== Small molecules identified in the midgut content of fall armyworm larvae fed on cotton leaves ==

The fall armyworm, Spodoptera frugiperda, is a moth whose caterpillars feed on many crops, including cotton. Here larvae from two groups, labelled JEN2 and YEE, were fed cotton leaves, and the contents of their midgut were analysed by reversed-phase liquid chromatography and tandem mass spectrometry in positive ion mode. The midgut is where ingested leaf material is digested, so its content mixes plant compounds with products of insect digestion and metabolism.

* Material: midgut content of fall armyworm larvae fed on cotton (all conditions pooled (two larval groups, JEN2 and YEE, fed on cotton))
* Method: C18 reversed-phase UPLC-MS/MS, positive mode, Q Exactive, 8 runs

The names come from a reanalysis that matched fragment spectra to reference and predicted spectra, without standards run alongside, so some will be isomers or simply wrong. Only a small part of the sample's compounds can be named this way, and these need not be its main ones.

* Arginine | found in 8 of 8 runs
* Citric acid | found in 8 of 8 runs
* Glu-Thr | found in 8 of 8 runs
* N-Acetylglutamic acid | found in 8 of 8 runs
* N-Acetylhistidine | found in 8 of 8 runs
* Tyrosine | found in 8 of 8 runs
* Methionine sulfoxide | found in 7 of 8 runs
* Phosphocholine | found in 7 of 8 runs
* N-Acetyltryptophan | found in 6 of 8 runs
* 4-Guanidinobutanoic acid | found in 5 of 8 runs
* Allantoic acid | found in 5 of 8 runs
* Aceglutamide | found in 4 of 8 runs
* Methionine | found in 4 of 8 runs
* N-Acetylphenylalanine | found in 4 of 8 runs
* S-Methylmethionine | found in 4 of 8 runs
* Glutamic acid | found in 3 of 8 runs
* pyroGlu-Pro | found in 3 of 8 runs
* Glutamine | found in 2 of 8 runs
* Valylproline | found in 2 of 8 runs

The list is mostly free amino acids, their N-acetylated forms and short dipeptides such as Glu-Thr and valylproline, which fits protein breakdown in the gut. S-methylmethionine is made by plants and most likely comes from the cotton leaves. Allantoic acid, a product of purine breakdown, could come from either the plant or the insect.